Title: Lactate, pyruvate and amino acids in lung endothelial cells from control lambs by GC-MS

Endothelial cells derived from the lungs of normal lambs (Ovis aries) were analysed by GC-MS with a small targeted panel of organic acids and amino acids. The lambs were controls in a study of a sheep model of congenital heart disease, in which a graft placed between the pulmonary artery and aorta before birth produces a left-to-right shunt that loads the pulmonary circulation.

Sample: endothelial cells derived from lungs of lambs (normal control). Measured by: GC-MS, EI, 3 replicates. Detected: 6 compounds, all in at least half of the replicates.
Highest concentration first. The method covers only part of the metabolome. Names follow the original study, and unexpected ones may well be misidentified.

- Lactic acid
- Glutamic acid
- Pyruvic acid
- Aspartic acid
- 2-Oxoglutaric acid
- Fumaric acid

Lactic acid leads the panel by a wide margin, followed by glutamic acid, while pyruvic acid and the citric acid cycle intermediates 2-oxoglutarate and fumarate are far lower. This pattern fits the strongly glycolytic metabolism that endothelial cells are known for.